PDA1, Pyruvate dehydrogenase E1 component subunit alpha, mitochondrial in Saccharomyces cerevisiae

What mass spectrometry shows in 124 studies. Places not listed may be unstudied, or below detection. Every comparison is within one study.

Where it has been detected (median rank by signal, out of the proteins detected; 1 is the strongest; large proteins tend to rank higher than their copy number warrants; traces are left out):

  cultured cells | #270 of 2800 (95 studies, middle half 210 to 350)
  meiotic cells | #270 of 2600 (1 study)
  colonies | #330 of 2500 (1 study)
  yeast bread (Triticum aestivum with Saccharomyces cerevisiae) | #690 of 1400 (1 study)

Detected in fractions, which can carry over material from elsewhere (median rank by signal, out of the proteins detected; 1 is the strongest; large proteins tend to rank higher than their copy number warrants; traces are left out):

  cultured cells, mitochondria | #32 of 2600 (7 studies, 16 to 360)
  cultured cells, crude membranes | #66 of 3500 (1 study)
  cultured cells, monosome fraction F1 | #54 of 1000 (1 study)
  cultured cells, ribosomes | #93 of 1900 (1 study)
  cultured cells, carbonate-washed membranes | #120 of 2900 (1 study)
  cultured cells, 3,000 g pellet | #160 of 3900 (1 study)
  cultured cells, 1,000 g pellet | #180 of 3900 (1 study)
  cultured cells, polysome fraction F2 (disomes) | #110 of 920 (1 study)
  cultured cells, insoluble fraction | #220 of 3000 (2 studies, 140 to 300)
  cultured cells, nucleus | #230 of 3400 (2 studies, 110 to 360)
  cultured cells, 6,000 g pellet | #410 of 4000 (1 study)
  cultured cells, size-exclusion fraction 5 (high molecular weight) | #170 of 610 (1 study)
  cultured cells, polysome fraction F3 | #210 of 840 (1 study)
  cultured cells, soluble fraction | #350 of 2200 (4 studies, 280 to 430)
  cultured cells, vacuoles | #330 of 1600 (4 studies, 140 to 440)
  cultured cells, chromatin | #550 of 4300 (2 studies, 530 to 580)
  cultured cells, vacuolar membrane | #560 of 2600 (1 study)

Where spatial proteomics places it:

  mitochondrion | yeast cells

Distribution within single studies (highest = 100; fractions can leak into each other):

  fractions of cultured cells: crude membranes 100, carbonate-washed membranes 74, whole 41, ER membranes, Rtn1 immunoisolation 35
  fractions of cultured cells: 100 kDa filter retentate 100, 30 kDa filter retentate 58, 50 kDa filter retentate 41
  fractions of cultured cells: 3,000 g pellet 100, 1,000 g pellet 80, 6,000 g pellet 26, 12,000 g pellet 1

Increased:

  Saccharomyces cerevisiae cells | ethanol vs glucose as carbon source, wild type | 1.6× (n=4)

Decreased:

  Saccharomyces cerevisiae chemostat cultures at dilution rate 0.2 per hour | nitrogen limitation (C/N 30) vs carbon limitation | 1.4× (n=2)
  Saccharomyces cerevisiae chemostat cultures at dilution rate 0.2 per hour | nitrogen limitation (C/N 50) vs carbon limitation | 1.6× (n=2)
  sucrose gradient fractions of formaldehyde-crosslinked cytoplasmic extracts from Saccharomyces cerevisiae BY4741 cells | 0.45 mM H2O2 (15 min) vs untreated, monosome fraction | 2.2× (n=4)
  sucrose gradient fractions of formaldehyde-crosslinked cytoplasmic extracts from Saccharomyces cerevisiae BY4741 cells | 10 mM 3-AT (15 min) vs untreated, monosome fraction | 4× (n=4)
  mitochondria isolated from Saccharomyces cerevisiae YPH499 cells | 37 °C vs 23 °C in wild type | 1.6× (n=4)

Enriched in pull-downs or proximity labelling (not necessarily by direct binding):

  anti-GFP pull-downs from Saccharomyces cerevisiae cells expressing GFP, induced with galactose for 5 h | GFP-Mrp17 pull-down vs GFP alone | 7.7× (n=4)
  GFP-Trap pull-downs from baker's yeast cells | Pwp2-GFP pull-down vs GFP alone, both with empty vector | 2.1× (n=4)
  GFP-Trap pull-downs from baker's yeast cells | Pwp2-GFP pull-down vs GFP alone, both with b2-DHFR clogger induced | 3.4× (n=4)
  streptavidin pull-downs of biotinylated proteins from isolated mitochondria of Saccharomyces cerevisiae | intermembrane space APEX vs no APEX, wild type | 2.4× (n=4)
  anti-HA immunoprecipitates from isolated mitochondria of Saccharomyces cerevisiae | Aim11-HA pull-down vs empty vector | quantified only in Aim11-HA (n=2)

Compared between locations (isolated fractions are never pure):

  high-speed sedimentation fractions of cross-linked lysate of Saccharomyces cerevisiae cells expressing Myc-tagged Tpk3 | pellet vs supernatant fraction, unstressed | 1.7× lower (n=3)
  Saccharomyces cerevisiae cells expressing Elo3 bait grown in SCD complete medium | Elo3-isolated ER membranes vs whole cell lysate | 1.7× lower (n=3)
  Saccharomyces cerevisiae cells expressing Rtn1 bait grown in SCD complete medium | Rtn1-isolated ER membranes vs whole cell lysate | 1.7× lower (n=3)

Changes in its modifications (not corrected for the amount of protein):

  S313 phosphorylation (P16387): Saccharomyces cerevisiae cells grown in SD medium | 8 days of starvation vs exponential growth, both untreated | 8.4× lower (n=3)
  S313 phosphorylation (P16387): Saccharomyces cerevisiae BY4741 cells | starvation vs exponential growth | 1.7× lower (n=2)
  T397 phosphorylation (P16387): Saccharomyces cerevisiae wild-type cells grown in synthetic dextrose complete medium | nitrogen starvation vs exponential growth, wild type | 3.9× lower (n=6)